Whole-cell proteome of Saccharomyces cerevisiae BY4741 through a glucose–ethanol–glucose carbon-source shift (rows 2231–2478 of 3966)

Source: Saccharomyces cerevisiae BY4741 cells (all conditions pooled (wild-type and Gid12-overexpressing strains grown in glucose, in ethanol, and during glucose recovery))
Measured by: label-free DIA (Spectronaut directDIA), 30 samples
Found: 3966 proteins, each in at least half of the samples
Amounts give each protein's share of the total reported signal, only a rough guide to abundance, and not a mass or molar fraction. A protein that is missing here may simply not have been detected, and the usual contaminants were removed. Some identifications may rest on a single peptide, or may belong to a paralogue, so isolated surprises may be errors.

Rank	Symbol	Description	Abundance (ppm)	Found in
2231	CPR7	Peptidyl-prolyl cis-trans isomerase CYP7	31	30/30
2232	RAD6	Ubiquitin-conjugating enzyme E2 2	31	30/30
2233	PAM17	Presequence translocated-associated motor subunit PAM17, mitochondrial	31	30/30
2234	ERV1	Mitochondrial FAD-linked sulfhydryl oxidase ERV1	31	30/30
2235	NUC1	Mitochondrial nuclease	31	30/30
2236	MRPL40	Large ribosomal subunit protein uL24m	31	30/30
2237	KEI1	Inositol phosphorylceramide synthase regulatory subunit KEI1	31	30/30
2238	POM34	Nucleoporin POM34	31	30/30
2239	GPI8	GPI-anchor transamidase	31	26/30
2240	YJL068C	S-formylglutathione hydrolase	31	30/30
2241	CDC31	Cell division control protein 31	31	30/30
2242	YLR287C	Uncharacterized protein YLR287C	31	30/30
2243	PPT1	Serine/threonine-protein phosphatase T	31	30/30
2244	TIM22	Mitochondrial import inner membrane translocase subunit TIM22	31	30/30
2245	HSP30	30 kDa heat shock protein	31	30/30
2246	LCL2	Long chronological lifespan protein 2	31	30/30
2247	ANT1	Peroxisomal adenine nucleotide transporter 1	31	30/30
2248	ATX1	Copper chaperone ATX1	31	29/30
2249	UBP10	Ubiquitin carboxyl-terminal hydrolase 10	31	30/30
2250	PDS5	Sister chromatid cohesion protein PDS5	31	30/30
2251	WTM2	Transcriptional modulator WTM2	30	30/30
2252	SFH1	Chromatin structure-remodeling complex subunit SFH1	30	30/30
2253	VPS24	Vacuolar protein-sorting-associated protein 24	30	30/30
2254	THI7	Thiamine transporter	30	30/30
2255	ARF3	ADP-ribosylation factor 3	30	30/30
2256	VPS75	Vacuolar protein sorting-associated protein 75	30	30/30
2257	ELP4	Elongator complex protein 4	30	30/30
2258	YKR070W	Mitochondrial hydrolase YKR070W	30	30/30
2259	BOI2	BEM1-interacting protein 2	30	30/30
2260	ALG8	Dolichyl pyrophosphate Glc1Man9GlcNAc2 alpha-1,3-glucosyltransferase	30	30/30
2261	MMT2	Mitochondrial metal transporter 2	30	30/30
2262	YCR061W	Uncharacterized membrane protein YCR061W	30	30/30
2263	HAP1	Heme-responsive zinc finger transcription factor HAP1	30	30/30
2264	PTC4	Protein phosphatase 2C homolog 4	30	30/30
2265	MLF3	Protein MLF3	30	30/30
2266	HOS4	Protein HOS4	30	30/30
2267	YMR310C	Putative methyltransferase YMR310C	30	30/30
2268	GTT3	Glutathione transferase 3	30	30/30
2269	HAP3	Transcriptional activator HAP3	30	29/30
2270	MBR1	Mitochondrial biogenesis regulation protein 1	30	28/30
2271	YLR118C	Acyl-protein thioesterase 1	30	30/30
2272	RSM27	Small ribosomal subunit protein mS33	30	30/30
2273	IRC5	Uncharacterized ATP-dependent helicase IRC5	30	30/30
2274	IMD2	Inosine-5'-monophosphate dehydrogenase 2	30	30/30
2275	YGR026W	Uncharacterized membrane protein YGR026W	30	30/30
2276	DUG2	Probable di- and tripeptidase DUG2	30	30/30
2277	JAC1	J-type co-chaperone JAC1, mitochondrial	30	30/30
2278	MHO1	MEMO1 family protein MHO1	30	30/30
2279	YGR111W	Uncharacterized protein YGR111W	30	30/30
2280	VPS54	Vacuolar protein sorting-associated protein 54	30	30/30
2281	MAM3	Protein MAM3	30	30/30
2282	IRC22	Increased recombination centers protein 22	30	30/30
2283	SEC5	Exocyst complex component SEC5	30	30/30
2284	YAT2	Carnitine O-acetyltransferase YAT2	30	30/30
2285	CAB4	Phosphopantetheine adenylyltransferase	30	30/30
2286	YPP1	Cargo-transport protein YPP1	29	30/30
2287	CPP1	Lipid-anchored plasma membrane protein CPP1	29	30/30
2288	MDL2	ATP-dependent permease MDL2, mitochondrial	29	30/30
2289	SGM1	Protein SGM1	29	30/30
2290	ATO3	Ammonia transport outward protein 3	29	30/30
2291	IMG2	Large ribosomal subunit protein mL49	29	30/30
2292	YGR017W	Uncharacterized protein YGR017W	29	30/30
2293	MRPL9	Large ribosomal subunit protein uL3m	29	30/30
2294	CMK1	Calcium/calmodulin-dependent protein kinase I	29	30/30
2295	GRX6	Monothiol glutaredoxin-6	29	30/30
2296	SUN4	Probable secreted beta-glucosidase SUN4	29	30/30
2297	APS1	AP-1 complex subunit sigma-1	29	30/30
2298	FMP42	Protein FMP42	29	30/30
2299	LOT5	Protein LOT5	29	30/30
2300	HAT1	Histone acetyltransferase type B catalytic subunit	29	30/30
2301	ERG25	C-4 methylsterol oxidase ERG25	29	30/30
2302	ASG1	Activator of stress genes 1	29	30/30
2303	KEX1	Pheromone-processing carboxypeptidase KEX1	29	30/30
2304	SAY1	Steryl acetyl hydrolase 1	29	30/30
2305	THI6	Thiamine biosynthetic bifunctional enzyme	29	30/30
2306	POL3	DNA polymerase delta catalytic subunit	29	30/30
2307	MRPL25	Large ribosomal subunit protein mL59	29	30/30
2308	VPS17	Vacuolar protein sorting-associated protein 17	29	30/30
2309	ISC1	Inositol phosphosphingolipids phospholipase C	29	30/30
2310	TRZ1	Ribonuclease Z	29	30/30
2311	TAF10	SAGA complex/transcription factor TFIID complex subunit TAF10	29	30/30
2312	HLJ1	Protein HLJ1	29	30/30
2313	YNL011C	Uncharacterized protein YNL011C	29	30/30
2314	MRPL39	Large ribosomal subunit protein bL33m	29	30/30
2315	PHO4	Phosphate system positive regulatory protein PHO4	29	30/30
2316	YNL035C	Uncharacterized WD repeat-containing protein YNL035C	29	30/30
2317	MNR2	Manganese resistance protein MNR2	29	30/30
2318	IES4	Ino eighty subunit 4	29	30/30
2319	INM2	Inositol monophosphatase 2	29	30/30
2320	YKL063C	Uncharacterized protein YKL063C	29	30/30
2321	MIX14	Mitochondrial intermembrane space cysteine motif-containing protein MIX14	29	30/30
2322	PBA1	Proteasome chaperone 1	29	30/30
2323	YOR289W	Uncharacterized protein YOR289W	29	30/30
2324	OCH1	Initiation-specific alpha-1,6-mannosyltransferase	28	30/30
2325	BRE2	COMPASS component BRE2	28	30/30
2326	URK1	Uridine kinase	28	30/30
2327	BOI1	BEM1-interacting protein 1	28	30/30
2328	ABF1	ARS-binding factor 1	28	30/30
2329	YLR126C	Putative glutamine amidotransferase YLR126C	28	30/30
2330	ASF1	Histone chaperone ASF1	28	30/30
2331	ALE1	Lysophospholipid acyltransferase	28	30/30
2332	SHE3	SWI5-dependent HO expression protein 3	28	30/30
2333	RSC58	Chromatin structure-remodeling complex protein RSC58	28	30/30
2334	TRS31	Trafficking protein particle complex subunit 31	28	30/30
2335	MRPL24	Large ribosomal subunit protein bL28m	28	30/30
2336	CAF40	Protein CAF40	28	30/30
2337	MRPS18	Small ribosomal subunit protein uS11m	28	30/30
2338	AGE2	ADP-ribosylation factor GTPase-activating protein effector protein 2	28	30/30
2339	NAT5	N-alpha-acetyltransferase NAT5	28	30/30
2340	PAN3	PAN2-PAN3 deadenylation complex subunit PAN3	28	30/30
2341	TY1B-LR3	Transposon Ty1-LR3 Gag-Pol polyprotein	28	30/30
2342	KTR4	Probable mannosyltransferase KTR4	28	30/30
2343	ELP6	Elongator complex protein 6	28	30/30
2344	SDH5	Succinate dehydrogenase assembly factor 2, mitochondrial	28	30/30
2345	YER152C	Uncharacterized protein YER152C	28	30/30
2346	MTF2	Mitochondrial translation factor 2	28	30/30
2347	AIM19	Altered inheritance of mitochondria protein 19, mitochondrial	28	30/30
2348	DAP2	Dipeptidyl aminopeptidase B	28	30/30
2349	NMD5	Nonsense-mediated mRNA decay protein 5	28	30/30
2350	IRE1	Serine/threonine-protein kinase/endoribonuclease IRE1	28	30/30
2351	BAP2	Leu/Val/Ile amino-acid permease	28	30/30
2352	CCA1	CCA tRNA nucleotidyltransferase, mitochondrial	28	30/30
2353	IKI1	Elongator complex protein 5	28	30/30
2354	SLK19	Kinetochore protein SLK19	28	30/30
2355	BZZ1	Protein BZZ1	28	30/30
2356	OSH2	Oxysterol-binding protein homolog 2	28	30/30
2357	PTI1	Protein PTI1	28	30/30
2358	MRPL16	Large ribosomal subunit protein uL16m	28	30/30
2359	RNH70	RNA exonuclease 1	28	30/30
2360	BPL1	Biotin--protein ligase	28	30/30
2361	COQ9	Ubiquinone biosynthesis protein COQ9, mitochondrial	28	30/30
2362	ZNG1	Zinc-regulated GTPase metalloprotein activator 1	27	30/30
2363	MRPL11	Large ribosomal subunit protein uL10m	27	30/30
2364	COA1	Cytochrome c oxidase assembly factor 1	27	30/30
2365	LPX1	Peroxisomal membrane protein LPX1	27	30/30
2366	SEF1	Putative transcription factor SEF1	27	30/30
2367	COQ11	MIOREX complex component 2	27	30/30
2368	ADP1	Probable ATP-dependent permease	27	30/30
2369	SEC12	Guanine nucleotide-exchange factor SEC12	27	30/30
2370	DFG5	Mannan endo-1,6-alpha-mannosidase DFG5	27	30/30
2371	MRPL23	Large ribosomal subunit protein uL13m	27	30/30
2372	RRF1	Ribosome-recycling factor, mitochondrial	27	30/30
2373	TY1B-OL	Transposon Ty1-OL Gag-Pol polyprotein	27	29/30
2374	YLR225C	Uncharacterized SVF1-like protein YLR225C	27	30/30
2375	YOR1	Oligomycin resistance ATP-dependent permease YOR1	27	30/30
2376	FMP40	Protein adenylyltransferase SelO, mitochondrial	27	30/30
2377	BRR2	Pre-mRNA-splicing helicase BRR2	27	30/30
2378	YMR178W	Uncharacterized protein YMR178W	27	30/30
2379	YBL028C	UPF0642 protein YBL028C	27	30/30
2380	BUD6	Bud site selection protein 6	27	30/30
2381	MRPL51	Large ribosomal subunit protein mL43	27	30/30
2382	RSM28	Small ribosomal subunit protein mS46	27	30/30
2383	JSN1	Protein JSN1	27	30/30
2384	ENT5	Epsin-5	27	30/30
2385	NTE1	Lysophospholipase NTE1	27	30/30
2386	RKM4	Ribosomal lysine N-methyltransferase 4	27	30/30
2387	NCS6	Cytoplasmic tRNA 2-thiolation protein 1	27	30/30
2388	PIS1	CDP-diacylglycerol--inositol 3-phosphatidyltransferase	27	30/30
2389	SNX4	Sorting nexin-4	27	30/30
2390	LDO16	Lipid droplet organization protein LDO16	27	30/30
2391	GCN3	Translation initiation factor eIF2B subunit alpha	27	30/30
2392	SEC3	Exocyst complex component SEC3	27	30/30
2393	FYV8	Protein FYV8	27	30/30
2394	MRPL44	Large ribosomal subunit protein mL53	27	30/30
2395	YMR124W	Uncharacterized protein YMR124W	26	30/30
2396	YER079W	Uncharacterized protein YER079W	26	30/30
2397	AIM6	Altered inheritance of mitochondria protein 6	26	30/30
2398	NUP84	Nucleoporin NUP84	26	30/30
2399	SPG4	Stationary phase protein 4	26	29/30
2400	TRM7	tRNA (cytidine(32)/guanosine(34)-2'-O)-methyltransferase	26	30/30
2401	IST1	Vacuolar protein sorting-associated protein IST1	26	30/30
2402	GUP1	Membrane-bound O-acyltransferase GUP1	26	30/30
2403	VPS30	Vacuolar protein sorting-associated protein 30	26	30/30
2404	TCD1	tRNA threonylcarbamoyladenosine dehydratase 1	26	30/30
2405	CSC1	Calcium permeable stress-gated cation channel 1	26	30/30
2406	OXR1	Oxidation resistance protein 1	26	30/30
2407	SLT2	Mitogen-activated protein kinase SLT2/MPK1	26	30/30
2408	RGD1	RHO GTPase-activating protein RGD1	26	30/30
2409	NGG1	SAGA complex subunit NGG1	26	30/30
2410	AIM14	Probable metalloreductase AIM14	26	30/30
2411	YGR117C	Uncharacterized protein YGR117C	26	30/30
2412	SMM1	tRNA-dihydrouridine(20) synthase [NAD(P)+]	26	30/30
2413	RXT2	Transcriptional regulatory protein RXT2	26	30/30
2414	MRPL15	Large ribosomal subunit protein mL57	26	30/30
2415	LNP1	Endoplasmic reticulum junction formation protein lunapark	26	30/30
2416	STP22	Suppressor protein STP22 of temperature-sensitive alpha-factor receptor and arginine permease	26	30/30
2417	RQC1	Ribosome quality control complex subunit 1	26	30/30
2418	NVJ2	Nucleus-vacuole junction protein 2	26	30/30
2419	RAX2	Bud site selection protein RAX2	26	30/30
2420	RKR1	E3 ubiquitin-protein ligase listerin	26	30/30
2421	MRPL22	Large ribosomal subunit protein uL22m	26	30/30
2422	OSH3	Oxysterol-binding protein homolog 3	26	30/30
2423	YPK2	Serine/threonine-protein kinase YPK2/YKR2	26	30/30
2424	PRP19	Pre-mRNA-processing factor 19	25	30/30
2425	YTA7	ATPase histone chaperone YTA7	25	30/30
2426	DFR1	Dihydrofolate reductase	25	30/30
2427	CSG2	Mannosyl phosphorylinositol ceramide synthase regulatory protein CSG2	25	30/30
2428	SCP1	Transgelin	25	30/30
2429	FUN30	ATP-dependent helicase FUN30	25	30/30
2430	SPT8	SAGA complex subunit SPT8	25	30/30
2431	ATP12	Protein ATP12, mitochondrial	25	30/30
2432	GSY1	Glycogen [starch] synthase isoform 1	25	30/30
2433	KOG1	Target of rapamycin complex 1 subunit KOG1	25	30/30
2434	ADD66	Proteasome assembly chaperone 2	25	30/30
2435	FRQ1	Calcium-binding protein NCS-1	25	30/30
2436	OST6	Dolichyl-diphosphooligosaccharide--protein glycosyltransferase subunit OST6	25	30/30
2437	MUK1	Protein MUK1	25	30/30
2438	STE4	Guanine nucleotide-binding protein subunit beta	25	30/30
2439	MSN2	Zinc finger protein MSN2	25	30/30
2440	JEN1	Carboxylic acid transporter protein homolog	25	30/30
2441	MRP17	Small ribosomal subunit protein bS6m	25	30/30
2442	ARH1	Probable NADPH:adrenodoxin oxidoreductase, mitochondrial	25	30/30
2443	TOA2	Transcription initiation factor IIA subunit 2	25	30/30
2444	SVP26	Protein SVP26	25	30/30
2445	RPC34	DNA-directed RNA polymerase III subunit RPC6	25	30/30
2446	TFC7	Transcription factor tau 55 kDa subunit	25	30/30
2447	ROT1	Protein ROT1	25	30/30
2448	GLO4	Hydroxyacylglutathione hydrolase, mitochondrial	25	30/30
2449	COX11	Cytochrome c oxidase assembly protein COX11, mitochondrial	25	30/30
2450	IXR1	Intrastrand cross-link recognition protein	25	30/30
2451	RIO1	Serine/threonine-protein kinase RIO1	25	30/30
2452	PHO90	Low-affinity phosphate transporter PHO90	25	30/30
2453	BNI5	Bud neck protein 5	25	30/30
2454	DPB4	DNA polymerase epsilon subunit D	25	30/30
2455	NMA2	Nicotinamide/nicotinic acid mononucleotide adenylyltransferase 2	25	30/30
2456	TYW3	tRNA wybutosine-synthesizing protein 3	25	30/30
2457	CTA1	Peroxisomal catalase A	25	30/30
2458	GAB1	GPI transamidase component GAB1	25	30/30
2459	MRPS9	Small ribosomal subunit protein uS9m	25	30/30
2460	YNL194C	Uncharacterized plasma membrane protein YNL194C	25	30/30
2461	GPI17	GPI transamidase component GPI17	25	30/30
2462	SIC1	Protein SIC1	25	30/30
2463	RKM1	Ribosomal lysine N-methyltransferase 1	25	30/30
2464	TSC10	3-ketodihydrosphingosine reductase TSC10	25	30/30
2465	VPS33	Vacuolar protein sorting-associated protein 33	24	30/30
2466	NAS2	Probable 26S proteasome regulatory subunit p27	24	30/30
2467	ASM4	Nucleoporin ASM4	24	30/30
2468	SCM4	Protein SCM4	24	30/30
2469	MTR3	Exosome complex component MTR3	24	30/30
2470	STP3	Zinc finger protein STP3	24	29/30
2471	MLC2	Myosin light chain 2	24	30/30
2472	OTU1	Ubiquitin thioesterase OTU1	24	30/30
2473	TVP23	Golgi apparatus membrane protein TVP23	24	30/30
2474	SPS19	Peroxisomal 2,4-dienoyl-CoA reductase SPS19 [(3E)-enoyl-CoA-producing]	24	30/30
2475	LOA1	Lysophosphatidic acid:oleoyl-CoA acyltransferase 1	24	30/30
2476	ALD3	Aldehyde dehydrogenase [NAD(P)+] 2	24	30/30
2477	RRP7	Ribosomal RNA-processing protein 7	24	30/30
2478	YMC1	Mitochondrial glycine transporter YMC1	24	30/30